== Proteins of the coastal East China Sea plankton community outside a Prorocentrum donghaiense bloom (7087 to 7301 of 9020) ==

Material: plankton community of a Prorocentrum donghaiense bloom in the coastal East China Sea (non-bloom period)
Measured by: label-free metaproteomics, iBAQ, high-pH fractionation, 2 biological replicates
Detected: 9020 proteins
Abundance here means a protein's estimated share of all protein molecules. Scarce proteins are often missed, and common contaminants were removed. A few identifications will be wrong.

7087. Unigene80706_All (1-192 50 625 60S ribosomal protein, partial) from Prorocentrum minimum  2.9 ppm
7088. CL43973.Contig1_All  2.9 ppm
7089. CL17570.Contig1_All (1-622 94 1959 alkaline phosphatase) from Karenia brevis  2.9 ppm
7090. Unigene99519_All (1-655 158 2122 SDA1-domain-containing protein) from Coccomyxa subellipsoidea  2.9 ppm
7091. CL8058.Contig2_All (1-475 152 1576 methylmalonate-semialdehyde dehydrogenase (acylating)) from Phytophthora parasitica  2.9 ppm
7092. CL1626.Contig2_All (1-421 170 1432 predicted protein) from Physcomitrella patens  2.9 ppm
7093. CL430.Contig4_All (1-555 473 2137 lutein deficient 1-like protein) from Phaeodactylum tricornutum  2.9 ppm
7094. Unigene137818_All from Brassica napus  2.9 ppm
7095. Unigene412092_All (1-138 3 416 hypothetical protein GUITHDRAFT_45786, partial) from Guillardia theta  2.9 ppm
7096. Unigene149656_All (1-260 42 821 40S ribosomal protein S2) from Aphanomyces invadans  2.9 ppm
7097. Unigene21576_All (1-296 76 963 predicted protein) from Micromonas sp. RCC299  2.8 ppm
7098. CL15390.Contig2_All (1-221 311 973 Haloacid dehalogenase-like hydrolase) from Ectocarpus siliculosus  2.8 ppm
7099. Unigene135953_All (1-243 68 796 60S acidic ribosomal protein P0) from Phytophthora infestans  2.8 ppm
7100. Unigene523928_All  2.8 ppm
7101. Unigene22680_All (1-539 80 1696 hypothetical protein EMIHUDRAFT_201189) from Emiliania huxleyi  2.8 ppm
7102. Unigene185098_All (1-419 4 1260 hypothetical protein H310_02944) from Aphanomyces invadans  2.8 ppm
7103. Unigene122439_All (1-280 2 841 argininosuccinate synthase) from Emiliania huxleyi  2.8 ppm
7104. CL6266.Contig1_All (1-632 174 2069 PREDICTED: microtubule-associated protein futsch-like) from Cicer arietinum  2.8 ppm
7105. Unigene2794_All (1-426 165 1442 ATP-dependent RNA helicase dhh1) from Zea mays  2.8 ppm
7106. Unigene127587_All (1-198 29 622 hypothetical protein THAOC_04305) from Thalassiosira oceanica  2.8 ppm
7107. CL29497.Contig2_All (1-358 73 1146 hypothetical protein SELMODRAFT_102150) from Selaginella moellendorffii  2.8 ppm
7108. Unigene141512_All (1-72 107 322 unnamed protein product) from Ostreococcus tauri  2.8 ppm
7109. Unigene101081_All (1-405 174 1388 glutathione dehydrogenase, partial) from Emiliania huxleyi  2.8 ppm
7110. Unigene42303_All (1-314 201 1142 Sec14p-like phosphatidylinositol transfer family protein) from Theobroma cacao  2.8 ppm
7111. Unigene139330_All  2.8 ppm
7112. Unigene122836_All  2.8 ppm
7113. Unigene64781_All (1-365 54 1148 putative phytanoyl-CoA dioxygenase) from Emiliania huxleyi  2.8 ppm
7114. Unigene140771_All (1-602 78 1883 hypothetical protein H257_06290) from Aphanomyces astaci  2.8 ppm
7115. CL47856.Contig2_All (1-481 310 1752 hypothetical protein AURANDRAFT_27956, partial) from Aureococcus anophagefferens  2.8 ppm
7116. Unigene100601_All (1-81 115 357 hypothetical protein THAOC_31198) from Thalassiosira oceanica  2.8 ppm
7117. Unigene101582_All (1-207 214 834 hypothetical protein NGA_0430201) from Nannochloropsis gaditana  2.8 ppm
7118. Unigene86682_All (1-400 64 1263 predicted protein) from Thalassiosira pseudonana  2.8 ppm
7119. Unigene79590_All (1-436 828 2135 hypothetical protein F444_08251) from Phytophthora parasitica  2.8 ppm
7120. Unigene59471_All (1-304 294 1205 hypothetical protein AURANDRAFT_25936) from Aureococcus anophagefferens  2.8 ppm
7121. Unigene83991_All (1-268 142 945 hypothetical protein AURANDRAFT_70810) from Aureococcus anophagefferens  2.8 ppm
7122. Unigene163822_All (1-360 60 1139 hypothetical protein SELMODRAFT_444204) from Selaginella moellendorffii  2.8 ppm
7123. CL24504.Contig2_All (1-284 84 935 predicted protein) from Thalassiosira pseudonana  2.8 ppm
7124. CL1821.Contig4_All (1-513 696 2234 30S ribosomal protein S1) from Ectocarpus siliculosus  2.8 ppm
7125. Unigene23992_All (1-281 394 1236 hypothetical protein GUITHDRAFT_143611) from Guillardia theta  2.8 ppm
7126. CL3389.Contig1_All (1-742 62 2287 heat shock protein) from Thalassiosira pseudonana  2.8 ppm
7127. Unigene248195_All  2.8 ppm
7128. Unigene178226_All (1-424 184 1455 predicted protein) from Phaeodactylum tricornutum  2.8 ppm
7129. Unigene465567_All  2.8 ppm
7130. CL38827.Contig1_All (1-207 78 698 hypothetical protein AURANDRAFT_23531) from Aureococcus anophagefferens  2.8 ppm
7131. CL34364.Contig4_All (1-358 253 1326 predicted protein) from Phaeodactylum tricornutum  2.8 ppm
7132. Unigene156202_All (1-436 67 1374 predicted protein) from Hordeum vulgare  2.8 ppm
7133. Unigene177044_All (1-628 682 2565 aspartyl-tRNA synthetase) from Emiliania huxleyi  2.8 ppm
7134. CL28223.Contig2_All (1-686 170 2227 P-loop containing nucleoside triphosphate hydrolase) from Ostreococcus tauri  2.8 ppm
7135. Unigene549470_All (1-126 59 436 hypothetical protein) from Pfiesteria piscicida  2.8 ppm
7136. Unigene143169_All (1-311 121 1053 short-chain dehydrogenase reductase sdr) from Nannochloropsis gaditana  2.8 ppm
7137. CL35496.Contig1_All (1-427 98 1378 glutathione dehydrogenase) from Emiliania huxleyi  2.8 ppm
7138. CL31279.Contig2_All (1-174 63 584 gcn5-like n-acetyltransferase) from Micromonas sp. RCC299  2.8 ppm
7139. CL15435.Contig3_All (1-665 167 2161 ARM repeat superfamily protein) from Theobroma cacao  2.8 ppm
7140. Unigene409622_All  2.8 ppm
7141. Unigene1605_All (1-578 257 1990 ribosome biogenesis gtpase) from Nannochloropsis gaditana  2.8 ppm
7142. Unigene2960_All (1-516 180 1727 hypothetical protein AURANDRAFT_63942) from Aureococcus anophagefferens  2.8 ppm
7143. Unigene10649_All (1-695 58 2142 hypothetical protein SPRG_02368) from Saprolegnia parasitica  2.8 ppm
7144. CL11484.Contig2_All (1-720 106 2265 NAD+ synthetase, variant 5) from Aphanomyces invadans  2.8 ppm
7145. Unigene297763_All (1-268 10 813 hypothetical protein THAOC_32775) from Thalassiosira oceanica  2.8 ppm
7146. Unigene93743_All (1-101 148 450 conserved hypothetical protein) from Albugo laibachii  2.8 ppm
7147. CL66697.Contig1_All (1-272 252 1067 hypothetical protein AURANDRAFT_64246) from Aureococcus anophagefferens  2.8 ppm
7148. Unigene162959_All (1-291 324 1196 putative protein phosphatase 2C 11) from Auxenochlorella protothecoides  2.8 ppm
7149. Unigene5648_All (1-548 40 1683 hypothetical protein AURANDRAFT_61097) from Aureococcus anophagefferens  2.7 ppm
7150. CL61573.Contig1_All (1-328 266 1249 PREDICTED: homocysteine S-methyltransferase 3-like) from Cucumis sativus  2.7 ppm
7151. CL8098.Contig4_All (1-234 54 755 predicted protein) from Micromonas sp. RCC299  2.7 ppm
7152. CL16281.Contig1_All_1  2.7 ppm
7153. CL63938.Contig5_All (1-208 202 825 hypothetical protein PRUPE_ppa011443mg) from Prunus persica  2.7 ppm
7154. CL25018.Contig3_All (1-1023 125 3193 predicted protein) from Phaeodactylum tricornutum  2.7 ppm
7155. Unigene175389_All  2.7 ppm
7156. Unigene31131_All  2.7 ppm
7157. CL30949.Contig1_All_1 (CL30949.Contig3_All_1)  2.7 ppm
7158. Unigene469787_All (1-392 163 1338 hypothetical protein H310_06722) from Aphanomyces invadans  2.7 ppm
7159. Unigene132171_All (1-149 18 464 hypothetical protein GUITHDRAFT_153323) from Guillardia theta  2.7 ppm
7160. CL53312.Contig5_All (1-141 307 729 hypothetical protein AURANDRAFT_78109) from Aureococcus anophagefferens  2.7 ppm
7161. CL26783.Contig3_All  2.7 ppm
7162. Unigene137423_All (1-460 3 1382 hypothetical protein EMIHUDRAFT_68701, partial) from Emiliania huxleyi  2.7 ppm
7163. CL64341.Contig2_All (1-147 70 510 hypothetical protein GUITHDRAFT_147269) from Guillardia theta  2.7 ppm
7164. Unigene120920_All (1-386 27 1184 predicted protein) from Phaeodactylum tricornutum  2.7 ppm
7165. Unigene6873_All (1-373 76 1194 predicted protein) from Hordeum vulgare  2.7 ppm
7166. Unigene76000_All (1-259 15 791 aspartyl protease) from Ectocarpus siliculosus  2.7 ppm
7167. CL52269.Contig1_All (1-453 168 1526 unnamed protein product) from Triticum aestivum  2.7 ppm
7168. Unigene101643_All (1-287 129 989 putative Aado-keto reductase) from Emiliania huxleyi  2.7 ppm
7169. CL4079.Contig2_All_1  2.7 ppm
7170. CL22511.Contig1_All (1-676 58 2085 chaperone, heat shock protein 70) from Thalassiosira pseudonana  2.7 ppm
7171. Unigene180237_All (Photosystem I P700 chlorophyll a apoprotein A2) from Cyanidium caldarium  2.7 ppm
7172. Unigene43469_All (1-296 140 1027 hypothetical protein AURANDRAFT_60233, partial) from Aureococcus anophagefferens  2.7 ppm
7173. CL52566.Contig2_All (1-225 85 759 hypothetical protein GUITHDRAFT_99668) from Guillardia theta  2.7 ppm
7174. CL47405.Contig2_All (1-323 56 1024 hypothetical protein VOLCADRAFT_78603) from Volvox carteri  2.7 ppm
7175. Unigene61492_All (1-302 43 948 chloroplast ascorbate peroxidase) from Heterocapsa triquetra  2.7 ppm
7176. Unigene123325_All from Brassica napus  2.7 ppm
7177. CL1167.Contig11_All (1-212 72 707 unnamed protein product) from Coffea canephora  2.7 ppm
7178. Unigene88112_All  2.7 ppm
7179. CL813.Contig3_All (1-350 62 1111 PRP38 family protein isoform 1) from Theobroma cacao  2.7 ppm
7180. Unigene436095_All (1-142 40 465 ribosomal protein s16) from Nannochloropsis gaditana  2.7 ppm
7181. Unigene67974_All (1-216 24 671 Peroxiredoxin family protein) from Ectocarpus siliculosus  2.7 ppm
7182. Unigene119821_All (1-587 138 1898 predicted protein) from Thalassiosira pseudonana  2.7 ppm
7183. Unigene100694_All (1-289 90 956 hypothetical protein CARUB_v10026057mg) from Capsella rubella  2.7 ppm
7184. CL44863.Contig2_All (1-1120 49 3408 predicted protein) from Physcomitrella patens  2.7 ppm
7185. CL6110.Contig1_All (1-695 345 2429 hypothetical protein THAOC_20090) from Thalassiosira oceanica  2.7 ppm
7186. Unigene23549_All (1-303 89 997 hypothetical protein CHLNCDRAFT_59607) from Chlorella variabilis  2.7 ppm
7187. CL1983.Contig2_All (1-464 3 1394 seryl-trna synthetase) from Thalassiosira pseudonana  2.7 ppm
7188. CL5543.Contig1_All (1-387 120 1280 protein kinase) from Micromonas pusilla  2.7 ppm
7189. Unigene65774_All (1-347 300 1340 Cyclopropane-fatty-acyl-phospholipid synthase family) from Chondrus crispus  2.7 ppm
7190. Unigene61193_All  2.7 ppm
7191. Unigene26259_All (1-388 116 1279 conserved unknown protein) from Ectocarpus siliculosus  2.7 ppm
7192. CL68589.Contig5_All (1-626 150 2027 hypothetical protein EMIHUDRAFT_422478) from Emiliania huxleyi  2.7 ppm
7193. Unigene94421_All_1  2.7 ppm
7194. CL67718.Contig3_All (1-181 454 996 unknown) from Heterocapsa rotundata  2.7 ppm
7195. CL1737.Contig6_All  2.7 ppm
7196. Unigene23749_All (1-461 616 1998 predicted protein) from Phaeodactylum tricornutum  2.7 ppm
7197. Unigene41304_All (1-253 41 799 hypothetical protein THAOC_21891) from Thalassiosira oceanica  2.7 ppm
7198. Unigene165957_All (1-144 60 491 hypothetical protein AURANDRAFT_63553) from Aureococcus anophagefferens  2.7 ppm
7199. CL13810.Contig5_All  2.7 ppm
7200. CL430.Contig1_All (1-347 385 1425 phytoene synthase (ISS)) from Ostreococcus tauri  2.7 ppm
7201. CL24987.Contig2_All (1-687 103 2163 PREDICTED: probable pre-mRNA-splicing factor ATP-dependent RNA helicase) from Musa acuminata  2.7 ppm
7202. Unigene122682_All (1-606 24 1841 putative: similar to cytoplasmic dynein intermediate chain) from Ectocarpus siliculosus  2.7 ppm
7203. Unigene461387_All (1-234 3 704 predicted protein) from Thalassiosira pseudonana  2.7 ppm
7204. Unigene253492_All (1-111 11 343 mitochondrial ATP synthase F1 beta subunit-like protein 1) from Karlodinium veneficum  2.7 ppm
7205. CL48255.Contig2_All (1-601 51 1853 hypothetical protein PHAVU_010G139200g) from Phaseolus vulgaris  2.7 ppm
7206. CL68697.Contig5_All (1-344 81 1112 hypothetical protein PHYSODRAFT_566100) from Phytophthora sojae  2.6 ppm
7207. Unigene63618_All  2.6 ppm
7208. Unigene120128_All (1-490 116 1585 hypothetical protein AURANDRAFT_70521) from Aureococcus anophagefferens  2.6 ppm
7209. Unigene189491_All (1-163 56 544 Kinesin like-protein) from Ectocarpus siliculosus  2.6 ppm
7210. CL538.Contig9_All (1-206 9 626 60S ribosomal protein L10) from Cyanidioschyzon merolae  2.6 ppm
7211. CL25974.Contig1_All  2.6 ppm
7212. CL206.Contig11_All (1-193 66 644 ribosomal protein S5) from Karlodinium veneficum  2.6 ppm
7213. Unigene24935_All (1-408 35 1258 hypothetical protein THAOC_35489) from Thalassiosira oceanica  2.6 ppm
7214. CL41997.Contig2_All (1-232 55 750 60S ribosomal proteins L8 and L2/40S ribosomal protein S15 fusion protein) from Oxyrrhis marina  2.6 ppm
7215. CL18532.Contig4_All (1-862 81 2666 translation factor tu domain 2) from Thalassiosira pseudonana  2.6 ppm
7216. CL66420.Contig1_All (1-255 67 831 triose-phosphate isomerase) from Emiliania huxleyi  2.6 ppm
7217. CL66387.Contig6_All (1-475 63 1487 S-adenosyl-L-homocysteine hydrolase) from Emiliania huxleyi  2.6 ppm
7218. CL27507.Contig1_All  2.6 ppm
7219. CL67804.Contig7_All (1-356 1468 2535 hypothetical protein H257_08661) from Aphanomyces astaci  2.6 ppm
7220. Unigene140454_All (1-454 117 1478 hypothetical protein SPRG_08601) from Saprolegnia parasitica  2.6 ppm
7221. CL5034.Contig5_All (1-491 101 1573 hypothetical protein GUITHDRAFT_94269) from Guillardia theta  2.6 ppm
7222. CL827.Contig2_All (1-435 199 1503 hypothetical protein CHLREDRAFT_192775) from Chlamydomonas reinhardtii  2.6 ppm
7223. CL17023.Contig3_All (1-436 135 1442 enolase) from Thalassiosira pseudonana  2.6 ppm
7224. Unigene65055_All (1-223 168 836 unknown) from Picea sitchensis  2.6 ppm
7225. Unigene122804_All (1-380 42 1181 hypothetical protein GUITHDRAFT_112257) from Guillardia theta  2.6 ppm
7226. CL45011.Contig3_All (1-398 761 1954 hypothetical protein AURANDRAFT_63721) from Aureococcus anophagefferens  2.6 ppm
7227. CL21578.Contig1_All  2.6 ppm
7228. CL11130.Contig1_All (1-145 13 447 predicted protein) from Hordeum vulgare  2.6 ppm
7229. CL40786.Contig2_All (1-463 706 2094 unnamed protein product) from Thellungiella halophila  2.6 ppm
7230. Unigene65327_All (1-338 129 1142 3-methyl-2-oxobutanoate dehydrogenase) from Prorocentrum minimum  2.6 ppm
7231. Unigene162319_All (1-146 574 1011 Fas-associated factor 1-like protein (ISS)) from Ostreococcus tauri  2.6 ppm
7232. CL18340.Contig1_All (1-545 114 1748 predicted protein) from Thalassiosira pseudonana  2.6 ppm
7233. Unigene71437_All (1-286 55 912 hypothetical protein GUITHDRAFT_120980) from Guillardia theta  2.6 ppm
7234. Unigene95406_All (1-203 2 610 uncharacterized protein LOC100273008) from Zea mays  2.6 ppm
7235. Unigene168176_All (1-289 114 980 predicted protein) from Micromonas sp. RCC299  2.6 ppm
7236. CL2047.Contig12_All (1-77 3 233 mitochondrial cytochrome c-like protein 1) from Karlodinium veneficum  2.6 ppm
7237. CL45291.Contig4_All (1-565 213 1907 hypothetical protein EMIHUDRAFT_116627) from Emiliania huxleyi  2.6 ppm
7238. Unigene152494_All (1-165 3 497 adp-ribosylation factor) from Thalassiosira pseudonana  2.6 ppm
7239. Unigene87571_All (1-273 103 921 adhesion regulating molecule 1) from Nannochloropsis gaditana  2.6 ppm
7240. CL3752.Contig3_All (1-319 368 1324 PREDICTED: probable pyruvate, phosphate dikinase regulatory protein, chloroplastic) from Pyrus x  2.6 ppm
7241. Unigene148201_All (1-252 11 766 predicted protein) from Phaeodactylum tricornutum  2.6 ppm
7242. CL10642.Contig2_All (1-849 85 2631 predicted protein) from Physcomitrella patens  2.6 ppm
7243. Unigene84726_All (1-317 262 1212 unnamed protein product) from Chondrus crispus  2.6 ppm
7244. CL14792.Contig2_All (1-247 18 758 26S proteasome subunit) from Thalassiosira pseudonana  2.6 ppm
7245. Unigene119907_All (1-498 82 1575 PREDICTED: precursor monofunctional aspartokinase isoform X1) from Glycine max  2.6 ppm
7246. CL61988.Contig2_All (1-384 109 1260 predicted protein) from Hordeum vulgare  2.6 ppm
7247. Unigene83063_All (1-457 80 1450 Protein disulfide-isomerase, PDIA-5 Membrane) from Chondrus crispus  2.6 ppm
7248. CL53082.Contig1_All from Prunus mume  2.6 ppm
7249. CL47730.Contig2_All (1-633 32 1930 eukaryotic translation initiation factor 2A putative) from Albugo laibachii  2.6 ppm
7250. Unigene63101_All (1-366 98 1195 hypothetical protein EMIHUDRAFT_110115) from Emiliania huxleyi  2.6 ppm
7251. CL68814.Contig20_All (1-484 63 1514 predicted protein) from Phaeodactylum tricornutum  2.6 ppm
7252. CL64660.Contig7_All (1-254 91 852 hypothetical protein EMIHUDRAFT_356503) from Emiliania huxleyi  2.6 ppm
7253. Unigene64789_All (1-252 34 789 predicted protein) from Hordeum vulgare  2.6 ppm
7254. Unigene136557_All (1-716 38 2185 transketolase) from Ectocarpus siliculosus  2.6 ppm
7255. CL31028.Contig1_All from Brassica napus  2.6 ppm
7256. Unigene81441_All (1-383 144 1292 hypothetical protein EMIHUDRAFT_61413) from Emiliania huxleyi  2.6 ppm
7257. Unigene162725_All (1-315 59 1003 hypothetical protein AURANDRAFT_67544) from Aureococcus anophagefferens  2.6 ppm
7258. Unigene41968_All (1-702 45 2150 heat shock protein 90) from Amphidinium carterae  2.6 ppm
7259. Unigene99372_All (1-416 63 1310 ATP-dependent RNA helicase dhh1) from Zea mays  2.6 ppm
7260. CL54195.Contig2_All (1-387 2 1162 hypothetical protein AURANDRAFT_37826) from Aureococcus anophagefferens  2.6 ppm
7261. Unigene133935_All (1-331 47 1039 class II fructose-1,6-bisphosphate aldolase) from Pyrocystis lunula  2.6 ppm
7262. CL33654.Contig1_All (1-153 36 494 predicted protein) from Thalassiosira pseudonana  2.6 ppm
7263. Unigene4129_All (1-299 45 941 PREDICTED: alpha N-terminal protein methyltransferase 1 isoform X2) from Eucalyptus grandis  2.6 ppm
7264. CL16675.Contig2_All (1-450 523 1872 hypothetical protein THAOC_21873) from Thalassiosira oceanica  2.6 ppm
7265. Unigene137421_All (1-329 70 1056 guanylate-binding protein) from Nannochloropsis gaditana  2.6 ppm
7266. CL7593.Contig2_All (1-198 97 690 hypothetical protein CISIN_1g026764mg) from Citrus sinensis  2.6 ppm
7267. Unigene123845_All (1-347 73 1113 hypothetical protein SELMODRAFT_99781) from Selaginella moellendorffii  2.6 ppm
7268. Unigene105276_All (1-123 23 391 PREDICTED: 60S ribosomal protein L35) from Musa acuminata  2.5 ppm
7269. CL64219.Contig2_All (1-376 105 1232 actin) from Cyanidium caldarium  2.5 ppm
7270. Unigene6794_All (1-428 18 1301 PREDICTED: peptide chain release factor 1, mitochondrial-like) from Oryza brachyantha  2.5 ppm
7271. Unigene31789_All (1-359 122 1198 hypothetical protein EMIHUDRAFT_249522) from Emiliania huxleyi  2.5 ppm
7272. Unigene41115_All (1-159 140 616 predicted protein) from Physcomitrella patens  2.5 ppm
7273. Unigene6386_All (1-366 41 1138 hypothetical protein PHYSODRAFT_485106) from Phytophthora sojae  2.5 ppm
7274. Unigene26489_All (1-250 253 1002 hypothetical protein EMIHUDRAFT_373746) from Emiliania huxleyi  2.5 ppm
7275. CL9128.Contig8_All (1-305 149 1063 hypothetical protein EMIHUDRAFT_415666) from Emiliania huxleyi  2.5 ppm
7276. Unigene24766_All (1-285 14 868 hypothetical protein THAOC_04650) from Thalassiosira oceanica  2.5 ppm
7277. CL60454.Contig2_All (1-380 1 1140 hypothetical protein THAOC_35093) from Thalassiosira oceanica  2.5 ppm
7278. Unigene26934_All (1-218 59 712 predicted protein) from Micromonas pusilla  2.5 ppm
7279. Unigene113871_All (1-140 3 422 hypothetical protein PHYSODRAFT_565421) from Phytophthora sojae  2.5 ppm
7280. Unigene355648_All (1-99 67 363 H+-or Na+-translocating f-type, v-type and A-type ATPase superfamily) from Micromonas sp. RCC299  2.5 ppm
7281. Unigene85393_All (1-308 505 1428 hypothetical protein THAOC_00119) from Thalassiosira oceanica  2.5 ppm
7282. CL49427.Contig1_All (1-326 121 1098 hypothetical protein M569_12557, partial) from Genlisea aurea  2.5 ppm
7283. Unigene159719_All (1-378 1 1134 putative 3-hydroxyacyl-CoA dehydrogenase) from Emiliania huxleyi  2.5 ppm
7284. Unigene179186_All (1-319 73 1029 hypothetical protein H257_03908) from Aphanomyces astaci  2.5 ppm
7285. CL23707.Contig1_All (1-198 4 597 hypothetical protein PRUPE_ppa002584mg) from Prunus persica  2.5 ppm
7286. Unigene1937_All (1-384 65 1216 hypothetical protein COCSUDRAFT_52595) from Coccomyxa subellipsoidea  2.5 ppm
7287. Unigene161105_All (1-105 85 399 unnamed protein product) from Blastocystis hominis  2.5 ppm
7288. Unigene178866_All  2.5 ppm
7289. CL44160.Contig1_All (1-409 101 1327 predicted protein) from Thalassiosira pseudonana  2.5 ppm
7290. CL17701.Contig4_All (1-252 181 936 Carboxypeptidase A6) from Morus notabilis  2.5 ppm
7291. CL23569.Contig4_All (1-1072 54 3269 predicted protein) from Phaeodactylum tricornutum  2.5 ppm
7292. Unigene9798_All (1-270 48 857 band 7 family protein) from Arabidopsis lyrata  2.5 ppm
7293. Unigene100863_All (1-598 67 1860 PREDICTED: uncharacterized protein LOC100272567 isoform X1) from Zea mays  2.5 ppm
7294. Unigene104493_All (1-452 10 1365 Monooxygenase, FAD-binding) from Ectocarpus siliculosus  2.5 ppm
7295. CL45747.Contig2_All (1-270 81 890 unknown) from Picea sitchensis  2.5 ppm
7296. CL47573.Contig2_All (1-218 115 768 PREDICTED: uncharacterized protein LOC100840198) from Brachypodium distachyon  2.5 ppm
7297. Unigene214268_All (1-323 80 1048 malate dehydrogenase, NAD-dependent) from Aphanomyces invadans  2.5 ppm
7298. Unigene255208_All (1-80 196 435 ribosomal protein S19) from Matelea biflora  2.5 ppm
7299. Unigene60508_All (1-379 91 1227 phosphatidylcholine-sterol O-acyltransferase) from Emiliania huxleyi  2.5 ppm
7300. CL45873.Contig1_All (1-309 37 963 predicted protein) from Thalassiosira pseudonana  2.5 ppm
7301. Unigene45707_All (1-345 52 1086 PREDICTED: 3beta-hydroxysteroid-dehydrogenase/decarboxylase isoform 2-like) from Setaria italica  2.5 ppm